# Palmitoyltransferase ZDHHC4 (Zdhhc4), Mus musculus

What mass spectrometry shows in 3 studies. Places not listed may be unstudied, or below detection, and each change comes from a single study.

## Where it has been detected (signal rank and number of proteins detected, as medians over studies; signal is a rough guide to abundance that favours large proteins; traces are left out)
testis  rank 5600 of 8400 (1 study)
primary neurons  rank 6300 of 9200 (1 study)

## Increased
zygotene vs leptotene spermatocytes, in sorted male germ cells from mouse testis: 1.6× (n=3)